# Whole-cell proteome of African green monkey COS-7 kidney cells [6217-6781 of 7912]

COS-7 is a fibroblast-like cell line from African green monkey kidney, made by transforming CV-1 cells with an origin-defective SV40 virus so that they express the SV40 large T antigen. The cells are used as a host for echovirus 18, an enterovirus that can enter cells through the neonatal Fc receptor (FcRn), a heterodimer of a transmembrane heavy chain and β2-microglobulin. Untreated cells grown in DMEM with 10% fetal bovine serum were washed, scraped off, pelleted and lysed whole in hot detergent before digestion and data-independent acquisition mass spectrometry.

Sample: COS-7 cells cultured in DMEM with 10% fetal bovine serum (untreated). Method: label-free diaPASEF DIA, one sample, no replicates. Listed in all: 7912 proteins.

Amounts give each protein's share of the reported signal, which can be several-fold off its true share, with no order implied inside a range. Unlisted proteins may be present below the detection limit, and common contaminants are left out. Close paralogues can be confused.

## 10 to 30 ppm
gene_name	protein
A0A0D9QUH5	AAA+ ATPase domain-containing protein
A0A0D9QVJ1	Uncharacterized protein
A0A0D9QVM8	RHD domain-containing protein
A0A0D9QVV9	Signal-induced proliferation-associated 1-like protein C-terminal domain-containing protein
A0A0D9QWK1	High mobility group AT-hook 2
A0A0D9QXD6	RAB, member of RAS oncogene family like 2B
A0A0D9R114	Ubiquitin carboxyl-terminal hydrolase 32
A0A0D9R4R4	Dol-P-Glc:Glc(2)Man(9)GlcNAc(2)-PP-Dol alpha-1,2-glucosyltransferase
A0A0D9R536	Transmembrane protein 14C
A0A0D9R590	Galectin
A0A0D9R7V4	Ig-like domain-containing protein
A0A0D9RA43	Synthesis of cytochrome C oxidase 1
A0A0D9RIM9	Neutral sphingomyelinase activation associated factor
A0A0D9RJS1	MAGE domain-containing protein
A0A0D9RMC9	Uncharacterized protein
A0A0D9RNI2	Ig-like domain-containing protein
A0A0D9RP15	Ubiquitin-like protein 7
A0A0D9RQD4	Protein kinase domain-containing protein
A0A0D9RSJ9	Eukaryotic translation initiation factor 4E binding protein 1
A0A0D9RW44	SS18 N-terminal domain-containing protein
A0A0D9S0E7	non-specific serine/threonine protein kinase
A0A0D9S7B7	Periphilin 1
A0A0D9S975	COX assembly mitochondrial protein
A0A0D9S9D3	Crossover junction endonuclease MUS81
A0A0D9SAH3	Histone H2A/H2B/H3 domain-containing protein
A0A0D9SAI7	Uncharacterized protein
A0A0D9SDU6	Acyl-protein thioesterase 1
ABCB6	ATP-binding cassette sub-family B member 6
ABCC10	ATP-binding cassette sub-family C member 10
ABCD4	Lysosomal cobalamin transporter ABCD4
ABHD14B	Putative protein-lysine deacylase ABHD14B
ABHD17A	palmitoyl-protein hydrolase
ABL1	Tyrosine-protein kinase
ACSS3	Acyl-CoA synthetase short-chain family member 3, mitochondrial
ACVR1B	receptor protein serine/threonine kinase
ADAM15	ADAM metallopeptidase domain 15
ADCY7	Adenylate cyclase type 7
ADCY9	Adenylate cyclase type 9
ADGRG2	Adhesion G-protein coupled receptor G2
ADRB2	Beta-2 adrenergic receptor
AEN	Apoptosis enhancing nuclease
AFF1	ALF transcription elongation factor 1
AFG2B	ATPase family gene 2 protein homolog B
AGAP1	Arf-GAP with GTPase, ANK repeat and PH domain-containing protein 1
AGFG2	ArfGAP with FG repeats 2
AGGF1	Angiogenic factor with G patch and FHA domains 1
AGO3	Protein argonaute-3
AKIRIN2	Akirin-2
ALAS1	5-aminolevulinate synthase
ALKBH4	AlkB homolog 4, lysine demethylase
AMPD3	AMP deaminase
ANK3	Ankyrin 3
ANKRD11	Ankyrin repeat domain-containing protein 11
ANKRD9	Ankyrin repeat domain-containing protein 9
ANKS1A	Ankyrin repeat and sterile alpha motif domain containing 1A
AP5B1	AP-5 complex subunit beta-1
APC	Adenomatous polyposis coli protein
ARHGAP11A	Rho GTPase-activating protein 11A
ARHGAP21	Rho GTPase-activating protein 21
ARHGEF17	Rho guanine nucleotide exchange factor 17
ARMH3	Armadillo like helical domain containing 3
ARNT	Aryl hydrocarbon receptor nuclear translocator
ARRB1	Beta-arrestin-1
ARSB	Arylsulfatase B
ASB1	Ankyrin repeat and SOCS box protein 1
ASH1L	Histone-lysine N-methyltransferase ASH1L
ATF6	Activating transcription factor 6
ATP11B	Phospholipid-transporting ATPase
ATP11C	Phospholipid-transporting ATPase
B3GALNT1	Hexosyltransferase
BAHD1	Bromo adjacent homology domain containing 1
BCAR3	BCAR3 adaptor protein, NSP family member
BCL9L	BCL9 like
BCR	BCR activator of RhoGEF and GTPase
BICD1	BICD cargo adaptor 1
BLM	RecQ-like DNA helicase BLM
BMP1	Metalloendopeptidase
BOD1	Biorientation of chromosomes in cell division 1
BORCS6	BLOC-1 related complex subunit 6
C11orf58	Small acidic protein
C15orf48	Chromosome 15 open reading frame 48
C16orf87	Chromosome 16 open reading frame 87
C17orf75	Chromosome 17 open reading frame 75
C1orf198	Chromosome 1 open reading frame 198
C2orf49	Ashwin
C2orf76	Chromosome 2 open reading frame 76
C5orf34	Chromosome 5 open reading frame 34
C6orf89	Chromosome 6 open reading frame 89
C7orf25	Chromosome 7 open reading frame 25
CA2	Carbonic anhydrase
CAMKK1	calcium/calmodulin-dependent protein kinase
CAPN5	Calpain-5
CARMIL2	Capping protein, Arp2/3 and myosin-I linker protein 2
CBLB	E3 ubiquitin-protein ligase CBL
CCDC106	Coiled-coil domain containing 106
CCDC117	Coiled-coil domain containing 117
CCDC186	Coiled-coil domain containing 186
CCDC51	Coiled-coil domain containing 51
CCDC85B	Coiled-coil domain containing 85B
CCDC91	Coiled-coil domain containing 91
CCNB2	G2/mitotic-specific cyclin-B2
CDC37L1	Hsp90 co-chaperone Cdc37-like 1
CDC42EP2	CDC42 effector protein 2
CDCA2	Cell division cycle associated 2
CDCA7L	Cell division cycle associated 7 like
CDK5RAP2	CDK5 regulatory subunit-associated protein 2
CDT1	DNA replication factor Cdt1
CDYL2	Chromodomain Y like 2
CENPW	Centromere protein W
CEP290	Centrosomal protein 290
CEP43	Centrosomal protein 43
CERS1	Ceramide synthase 1
CHRDL1	Chordin like 1
CHSY1	Hexosyltransferase
CLCN6	Chloride channel protein
CLIP4	CAP-Gly domain containing linker protein family member 4
CLU	Clusterin
CLYBL	Citramalyl-CoA lyase, mitochondrial
CNTN1	Contactin-1
COA5	Cytochrome c oxidase assembly factor 5
COBLL1	Cordon-bleu WH2 repeat protein like 1
CORO2B	Coronin
CPPED1	Serine/threonine-protein phosphatase CPPED1
CPT1A	carnitine O-palmitoyltransferase
CRABP1	Cellular retinoic acid binding protein 1
CRLF1	Cytokine receptor-like factor 1
CROCC	Ciliary rootlet coiled-coil, rootletin
CTAGE1	Cutaneous T cell lymphoma-associated antigen 1
CUEDC2	CUE domain containing 2
CUL9	Cullin-9
CYB5R2	NADH-cytochrome b5 reductase
CYB5R4	Cytochrome b5 reductase 4
CYLD	Ubiquitin carboxyl-terminal hydrolase CYLD
DAAM1	Disheveled-associated activator of morphogenesis 1
DAAM2	Dishevelled associated activator of morphogenesis 2
DAB1	DAB adaptor protein 1
DCAF11	DDB1- and CUL4-associated factor 11
DCAF4	DDB1- and CUL4-associated factor 4
DCUN1D3	DCN1-like protein
DDX11	DEAD/H-box helicase 11
DENND2C	DENN domain containing 2C
DLX3	Distal-less homeobox 3
DLX6	Homeobox protein DLX-6
DMXL2	Dmx like 2
DNAJC25	DnaJ homolog subfamily C member 25
DROSHA	Ribonuclease 3
DTX3	E3 ubiquitin-protein ligase
DTX3L	E3 ubiquitin-protein ligase
DVL3	Dishevelled segment polarity protein 3
DYNC2H1	Cytoplasmic dynein 2 heavy chain 1
E2F6	E2F transcription factor 6
EAPP	E2F associated phosphoprotein
EDRF1	Erythroid differentiation regulatory factor 1
EIF5A2	Eukaryotic translation initiation factor 5A
EMB	Embigin
ENOSF1	Mitochondrial enolase superfamily member 1
EPB41L4B	Erythrocyte membrane protein band 4.1 like 4B
EPHB3	Ephrin type-B receptor 3
ESS2	Ess-2 splicing factor homolog
ETS1	ETS proto-oncogene 1, transcription factor
EVL	Ena/VASP-like protein
EYA3	Eyes absent homolog
F10	Coagulation factor X
FAAP24	Fanconi anemia core complex-associated protein 24
FADS3	Fatty acid desaturase 3
FAM171A1	Family with sequence similarity 171 member A1
FAM177A1	Family with sequence similarity 177 member A1
FAM185A	Family with sequence similarity 185 member A
FAM204A	Family with sequence similarity 204 member A
FAM210B	Family with sequence similarity 210 member B
FAM219B	Family with sequence similarity 219 member B
FAM221A	Protein FAM221A
FAM83B	Family with sequence similarity 83 member B
FASTKD3	FAST kinase domains 3
FBRS	Fibrosin
FBXL12	F-box/LRR-repeat protein 12
FBXO3	F-box only protein 3
FBXO30	F-box only protein 30
FBXO46	F-box protein 46
FER	Tyrosine-protein kinase
FEZ2	Fasciculation and elongation protein zeta 2
FIG4	FIG4 phosphoinositide 5-phosphatase
FLCN	Folliculin
FNIP1	Folliculin interacting protein 1
FOXJ3	Forkhead box J3
FPGT	Fucose-1-phosphate guanylyltransferase
FRMD6	FERM domain-containing protein 6
FTCD	Formimidoyltransferase-cyclodeaminase
FZD3	Frizzled-3
GALT	Galactose-1-phosphate uridylyltransferase
GARRE1	Granule associated Rac and RHOG effector 1
GAS6	Growth arrest specific 6
GBX2	Homeobox protein GBX-2
GFOD2	Glucose-fructose oxidoreductase domain-containing protein 2
GKAP1	G kinase anchoring protein 1
GLB1L3	Beta-galactosidase
GLI2	GLI family zinc finger 2
GLRX2	Glutaredoxin-2, mitochondrial
GMIP	GEM interacting protein
GNB5	Guanine nucleotide-binding protein subunit beta-5
GON4L	GON-4-like protein
GPAM	Glycerol-3-phosphate acyltransferase 1, mitochondrial
GPRIN1	G protein regulated inducer of neurite outgrowth 1
GRB10	Growth factor receptor bound protein 10
GSDME	Gasdermin E
GSTCD	Glutathione S-transferase C-terminal domain-containing protein
GUF1	GTP binding elongation factor GUF1
GZF1	GDNF-inducible zinc finger protein 1
HACE1	E3 ubiquitin-protein ligase HACE1
HAUS4	HAUS augmin like complex subunit 4
HCFC2	Host cell factor 2
HEATR5B	HEAT repeat-containing protein 5B
HECTD4	HECT domain E3 ubiquitin protein ligase 4
HINT3	Adenosine 5'-monophosphoramidase HINT3
HNRNPLL	Heterogeneous nuclear ribonucleoprotein L like
HOMER1	Homer protein homolog 1
HOMER2	Homer protein homolog 2
HOXA9	Homeobox protein
HROB	Homologous recombination factor with OB-fold
IBA57	Iron-sulfur cluster assembly factor homolog
ICE2	Interactor of little elongation complex ELL subunit 2
IFIT5	Interferon induced protein with tetratricopeptide repeats 5
IFT122	Intraflagellar transport protein 122 homolog
IFT74	Intraflagellar transport 74
IFT81	Intraflagellar transport protein 81 homolog
IGFBP2	Insulin-like growth factor-binding protein 2
IL4R	Interleukin-4 receptor subunit alpha
ING2	Inhibitor of growth protein
INO80	Chromatin-remodeling ATPase INO80
INSR	Tyrosine-protein kinase receptor
IRAK1	Interleukin-1 receptor-associated kinase 1
IRF5	Interferon regulatory factor 5
ISG20	Interferon stimulated exonuclease gene 20
ITGB2	Integrin beta
JADE3	Jade family PHD finger 3
JMJD8	JmjC domain-containing protein 8
JPH1	Junctophilin
KANK1	KN motif and ankyrin repeat domains 1
KBTBD6	Kelch repeat and BTB domain containing 6
KCTD3	BTB/POZ domain-containing protein KCTD3
KDM3A	Lysine-specific demethylase
KDM5B	Lysine-specific demethylase 5B
KDM5C	Lysine-specific demethylase 5C
KDM8	Bifunctional peptidase and arginyl-hydroxylase JMJD5
KHDC4	KH homology domain-containing protein 4
KLF13	KLF transcription factor 13
KLHL36	Kelch-like protein 36
KLHL42	Kelch-like protein 42
KLHL7	Kelch-like protein 7
KMT2C	Histone-lysine N-methyltransferase 2C
KMT5C	[histone H4]-N-methyl-L-lysine20 N-methyltransferase KMT5B
KPTN	Kaptin, actin binding protein
KRIT1	Krev interaction trapped protein 1
L3MBTL2	Lethal(3)malignant brain tumor-like protein 2
LAMTOR2	Ragulator complex protein LAMTOR2
LAMTOR4	Ragulator complex protein LAMTOR4
LCMT2	tRNA wybutosine-synthesizing protein 4
LDLRAP1	Low density lipoprotein receptor adapter protein 1
LIAS	Lipoyl synthase, mitochondrial
LIN54	Protein lin-54 homolog
LIPE	Hormone-sensitive lipase
LRP8	Low-density lipoprotein receptor-related protein 8
LRR1	Leucine-rich repeat protein 1
LTBR	Lymphotoxin beta receptor
LYPD3	Ly6/PLAUR domain-containing protein 3
LZTR1	Leucine-zipper-like transcriptional regulator 1
MAGED1	MAGE family member D1
MAN2A2	Alpha-mannosidase
MANBA	Beta-mannosidase
MAP1A	Microtubule associated protein 1A
MAP3K2	mitogen-activated protein kinase kinase kinase
MAP4K3	Mitogen-activated protein kinase kinase kinase kinase
MAPKAP1	Target of rapamycin complex 2 subunit MAPKAP1
MARCHF6	E3 ubiquitin-protein ligase MARCHF6
MARCHF7	E3 ubiquitin-protein ligase MARCHF7
MAU2	MAU2 chromatid cohesion factor homolog
MBIP	MAP3K12 binding inhibitory protein 1
MCM8	DNA helicase MCM8
MCOLN1	Mucolipin TRP cation channel 1
MED29	Mediator of RNA polymerase II transcription subunit 29
MED31	Mediator of RNA polymerase II transcription subunit 31
MED7	Mediator of RNA polymerase II transcription subunit 7
METAP1D	Methionine aminopeptidase
MGLL	Monoglyceride lipase
MICU3	Mitochondrial calcium uptake family member 3
MIEF2	Mitochondrial dynamics protein MID49
MIER3	MIER family member 3
MKLN1	Muskelin 1
MLF1	Myeloid leukemia factor 1
MPDZ	Multiple PDZ domain protein
MPLKIP	M-phase specific PLK1 interacting protein
MPP1	55 kDa erythrocyte membrane protein
MPV17L	MPV17 mitochondrial inner membrane protein like
MRC2	C-type mannose receptor 2
MRNIP	MRN complex interacting protein
MRTFA	Myocardin related transcription factor A
MSANTD2	Myb/SANT DNA binding domain containing 2
MT-ND4	NADH-ubiquinone oxidoreductase chain 4
MTCL1	Microtubule crosslinking factor 1
MYO9A	Unconventional myosin-IXa
MYSM1	Deubiquitinase MYSM1
NANP	N-acylneuraminate-9-phosphatase
NAT1	arylamine N-acetyltransferase
NAT16	N-acetyltransferase 16 (putative)
NBEAL1	Neurobeachin like 1
NBR1	Next to BRCA1 gene 1 protein
NCAPH2	Condensin-2 complex subunit H2
NCCRP1	F-box only protein 50
NCKAP5L	NCK associated protein 5 like
NDRG2	Protein NDRG2
NDRG4	Protein NDRG4
NEK3	Serine/threonine-protein kinase Nek3
NEK4	Serine/threonine-protein kinase Nek4
NEURL4	Neuralized-like protein 4
NEXN	Nexilin
NFX1	Transcriptional repressor NF-X1
NIPSNAP3A	Nipsnap homolog 3A
NKAPD1	NKAP domain containing 1
NME6	Nucleoside diphosphate kinase
NOCT	Nocturnin
NOP10	H/ACA ribonucleoprotein complex subunit 3
NR2F6	Nuclear receptor subfamily 2 group F member 6
NR3C1	Glucocorticoid receptor
NSUN6	NOP2/Sun RNA methyltransferase 6
NTAN1	N-terminal asparagine amidase
NUS1	Dehydrodolichyl diphosphate synthase complex subunit NUS1
ODF2	Outer dense fiber protein 2
OGDHL	2-oxoglutarate dehydrogenase-like, mitochondrial
OPTN	Optineurin
ORAI1	Calcium release-activated calcium channel protein 1
OSBPL5	Oxysterol-binding protein
OTUD5	OTU domain-containing protein 5
PAGR1	PAXIP1 associated glutamate rich protein 1
PANK2	pantothenate kinase
PANK3	Pantothenate kinase 3
PARP10	Poly [ADP-ribose] polymerase
PARP4	Poly [ADP-ribose] polymerase
PASK	PAS domain-containing serine/threonine-protein kinase
PAX6	Paired box protein Pax-6
PCDH7	Protocadherin 7
PCDHGA1	Protocadherin gamma subfamily A, 1
PCGF1	Polycomb group RING finger protein 1
PDCD7	Programmed cell death 7
PDE4DIP	Phosphodiesterase 4D interacting protein
PEX1	Peroxisomal ATPase PEX1
PHACTR2	Phosphatase and actin regulator
PHF12	PHD finger protein 12
PHF21A	PHD finger protein 21A
PHLPP2	PH domain leucine-rich repeat-containing protein phosphatase 2
PHPT1	14 kDa phosphohistidine phosphatase
PHYH	Phytanoyl-CoA dioxygenase, peroxisomal
PIGW	Phosphatidylinositol-glycan biosynthesis class W protein
PIK3CB	Phosphatidylinositol 4,5-bisphosphate 3-kinase catalytic subunit beta isoform
PKNOX1	PBX/knotted 1 homeobox 1
PLAU	Urokinase-type plasminogen activator
PLCB4	1-phosphatidylinositol 4,5-bisphosphate phosphodiesterase
PLCXD1	Phosphatidylinositol specific phospholipase C X domain containing 1
PLEKHM2	Pleckstrin homology domain-containing family M member 2
PLIN2	Perilipin
PLPP2	Phospholipid phosphatase 2
PNPLA2	triacylglycerol lipase
POMGNT1	Protein O-linked-mannose beta-1,2-N-acetylglucosaminyltransferase
POMT1	Dolichyl-phosphate-mannose--protein mannosyltransferase
POSTN	Periostin
PPIG	Peptidylprolyl isomerase G
PPM1L	Protein phosphatase 1L
PPP1R3D	Protein phosphatase 1 regulatory subunit
PPP2R5B	Serine/threonine-protein phosphatase 2A 56 kDa regulatory subunit
PPP4R4	Serine/threonine-protein phosphatase 4 regulatory subunit 4
PPTC7	Protein phosphatase
PRKCB	Protein kinase C
PRKD3	Serine/threonine-protein kinase
PRMT6	Protein arginine N-methyltransferase 6
PRNP	Major prion protein
PROSER3	Proline and serine rich 3
PRR14L	Proline rich 14 like
PRSS23	Serine protease 23
PSMD10	26S proteasome non-ATPase regulatory subunit 10
PSRC1	Proline and serine rich coiled-coil 1
PTPN18	protein-tyrosine-phosphatase
PTPN6	Tyrosine-protein phosphatase non-receptor type
PTPRE	Receptor-type tyrosine-protein phosphatase
PTPRF	Receptor-type tyrosine-protein phosphatase F
PTPRM	protein-tyrosine-phosphatase
QRICH1	Glutamine rich 1
RAB24	Ras-related protein Rab-24
RAB31	RAB31, member RAS oncogene family
RAB7B	Ras-related protein Rab-7b
RAD17	Cell cycle checkpoint protein RAD17
RALBP1	RalA-binding protein 1
RASA3	Ras GTPase-activating protein 3
RASSF7	Ras association domain-containing protein 7
RASSF8	Ras association domain family member 8
RBSN	Rabenosyn, RAB effector
RC3H2	RING-type E3 ubiquitin transferase
REEP2	Receptor expression-enhancing protein
RFWD3	E3 ubiquitin-protein ligase RFWD3
RFX2	DNA-binding protein RFX2
RGS3	Regulator of G-protein signaling 3
RHBDF2	Inactive rhomboid protein
RLIM	RING-type E3 ubiquitin transferase
RMI1	RecQ-mediated genome instability protein 1
RNASET2	Ribonuclease T2
RNF10	E3 ubiquitin-protein ligase RNF10
RNF123	E3 ubiquitin-protein ligase RNF123
RNF130	E3 ubiquitin-protein ligase RNF130
RNF19A	RBR-type E3 ubiquitin transferase
RNF19B	RBR-type E3 ubiquitin transferase
RNF214	Ring finger protein 214
RPAIN	RPA interacting protein
RRM2B	ribonucleoside-diphosphate reductase
RTTN	Rotatin
RUNDC1	RUN domain-containing protein 1
RYBP	RING1 and YY1 binding protein
RYR3	Ryanodine receptor 3
SAMD4A	Protein Smaug homolog 1
SASS6	Spindle assembly abnormal protein 6 homolog
SATB1	SATB homeobox 1
SAV1	Protein salvador homolog 1
SELENBP1	Methanethiol oxidase
SEMA3B	Semaphorin-3B
SEMA3F	Semaphorin 3F
SEMA4B	Semaphorin-4B
SERPINB8	Serpin B8
SFXN2	Sidoreflexin
SH3BP5L	SH3 domain-binding protein 5
SHROOM4	Shroom family member 4
SIGMAR1	Sigma non-opioid intracellular receptor 1
SIRT3	Sirtuin 3
SLC25A15	Mitochondrial ornithine transporter 1
SLC25A19	Mitochondrial thiamine pyrophosphate carrier
SLC25A21	Mitochondrial 2-oxodicarboxylate carrier
SLC25A32	Solute carrier family 25 member 32
SLC25A35	Solute carrier family 25 member 35
SLC25A38	Mitochondrial glycine transporter
SLC29A3	Solute carrier family 29 member 3
SLC2A10	Solute carrier family 2, facilitated glucose transporter member 10
SLC35A1	Solute carrier family 35 member A1
SLC39A11	Zinc transporter ZIP11
SLC6A17	Transporter
SLC9A6	Sodium/hydrogen exchanger
SLFN11	Schlafen family member 11
SLFN5	Schlafen family member 5
SLIT3	Slit homolog 3 protein
SMAD3	Mothers against decapentaplegic homolog
SMARCD3	SWI/SNF related, matrix associated, actin dependent regulator of chromatin, subfamily d, member 3
SMG5	Nonsense-mediated mRNA decay factor
SMUG1	Single-strand-selective monofunctional uracil-DNA glycosylase 1
SMYD4	SET and MYND domain-containing protein 4
SNCA	Alpha-synuclein
SNX14	Sorting nexin-14
SNX7	Sorting nexin 7
SPATA20	Spermatogenesis-associated protein 20
SPHK2	sphingosine kinase
SPINDOC	Spindlin interactor and repressor of chromatin binding
ST7	Suppression of tumorigenicity 7
STARD3	StAR-related lipid transfer protein 3
STK35	Serine/threonine-protein kinase 35
STON1	Stonin-1
STX16	Syntaxin-16
SYNC	Syncoilin, intermediate filament protein
TADA1	Transcriptional adapter 1
TAF1	Transcription initiation factor TFIID subunit
TAF1C	TATA-box binding protein associated factor, RNA polymerase I subunit C
TARBP1	TAR (HIV-1) RNA binding protein 1
TARS3	threonine--tRNA ligase
TBC1D20	TBC1 domain family member 20
TBC1D22B	TBC1 domain family member 22B
TBCEL	Tubulin-specific chaperone cofactor E-like protein
TBL1X	Transducin beta like 1 X-linked
TCF12	Transcription factor 12
TDP1	Tyrosyl-DNA phosphodiesterase 1
TDP2	Tyrosyl-DNA phosphodiesterase 2
TDRD3	Tudor domain-containing protein 3
TEFM	Transcription elongation factor, mitochondrial
TEP1	Telomerase protein component 1
TEX264	Testis expressed 264, ER-phagy receptor
TFE3	Transcription factor binding to IGHM enhancer 3
THAP12	THAP domain containing 12
THNSL2	Threonine synthase-like 2
TMBIM1	Transmembrane BAX inhibitor motif containing 1
TMEM126B	Transmembrane protein 126B
TMEM165	GDT1 family protein
TMEM168	Transmembrane protein 168
TMEM179B	Transmembrane protein 179B
TMEM40	Transmembrane protein 40
TMEM62	Transmembrane protein 62
TMEM63B	Transmembrane protein 63B
TMEM87A	Transmembrane protein 87A
TMLHE	Trimethyllysine dioxygenase, mitochondrial
TNFAIP1	BTB/POZ domain-containing adapter for CUL3-mediated RhoA degradation protein 2
TNFAIP8	Tumor necrosis factor alpha-induced protein 8
TNFRSF1A	Tumor necrosis factor receptor superfamily member 1A
TNIK	non-specific serine/threonine protein kinase
TPST1	Protein-tyrosine sulfotransferase
TRAF4	TNF receptor-associated factor
TRAIP	E3 ubiquitin-protein ligase TRAIP
TRIM14	RING-type E3 ubiquitin transferase
TRIM21	E3 ubiquitin-protein ligase TRIM21
TRIM38	E3 ubiquitin-protein ligase TRIM38
TRIM41	RING-type E3 ubiquitin transferase
TRMT61B	tRNA (adenine(58)-N(1))-methyltransferase
TRNAU1AP	tRNA selenocysteine 1-associated protein 1
TRPC4AP	Transient receptor potential cation channel subfamily C member 4 associated protein
TRPS1	Zinc finger transcription factor Trps1
TRPT1	2'-phosphotransferase
TSPAN10	Tetraspanin-10
TSPYL2	Testis-specific Y-encoded-like protein 2
TTC28	Tetratricopeptide repeat protein 28
TTC31	Tetratricopeptide repeat domain 31
TTC39C	Tetratricopeptide repeat domain 39C
TTF1	Transcription termination factor 1
TTI2	TELO2 interacting protein 2
TULP3	Tubby-like protein
TUT1	Terminal uridylyl transferase 1, U6 snRNA-specific
TWNK	Twinkle mtDNA helicase
TXNL4A	Thioredoxin like 4A
UBAC2	Ubiquitin-associated domain-containing protein 2
UBL3	Ubiquitin-like protein
UBR3	E3 ubiquitin-protein ligase
ULK1	non-specific serine/threonine protein kinase
UNK	Unk zinc finger
UPF3A	UPF3A regulator of nonsense mediated mRNA decay
USF2	Upstream stimulatory factor 2
USP1	Ubiquitin carboxyl-terminal hydrolase
USP30	Ubiquitin carboxyl-terminal hydrolase
USP42	ubiquitinyl hydrolase 1
USP46	Ubiquitin carboxyl-terminal hydrolase 46
UVSSA	UV-stimulated scaffold protein A
UXS1	UDP-glucuronic acid decarboxylase 1
VCPKMT	Protein N-lysine methyltransferase METTL21D
VPS37A	Vacuolar protein sorting-associated protein 37A
WDCP	WD repeat and coiled-coil-containing protein
WDR20	WD repeat-containing protein 20
WDR45	WD repeat domain phosphoinositide-interacting protein 4
WDTC1	WD and tetratricopeptide repeats protein 1
WNT5A	Protein Wnt
WRNIP1	ATPase WRNIP1
WWOX	WW domain-containing oxidoreductase
XPR1	Solute carrier family 53 member 1
YIF1A	Protein YIF1
YIF1B	Protein YIF1
YOD1	Ubiquitin thioesterase OTU
ZBED1	Zinc finger BED-type containing 1
ZBTB20	Zinc finger and BTB domain-containing protein 20
ZBTB48	Zinc finger and BTB domain-containing protein 48
ZCCHC2	Zinc finger CCHC domain-containing protein 2
ZDHHC12	Palmitoyltransferase
ZDHHC6	Palmitoyltransferase
ZFP1	Zinc finger protein 1 homolog
ZNF101	Zinc finger protein 101
ZNF121	Zinc finger protein 121
ZNF260	Zinc finger protein 260
ZNF277	Zinc finger protein 277
ZNF292	Zinc finger protein 292
ZNF331	Zinc finger protein 331
ZNF430	Zinc finger protein 430
ZNF48	Zinc finger protein 48
ZNF655	Zinc finger protein 655
ZNF687	Zinc finger protein 687
ZNHIT2	Zinc finger HIT-type containing 2
ZNRD2	Zinc ribbon domain containing 2
ZNRF2	E3 ubiquitin-protein ligase ZNRF2
ZSCAN25	Zinc finger and SCAN domain containing 25
ZZZ3	ZZ-type zinc finger-containing protein 3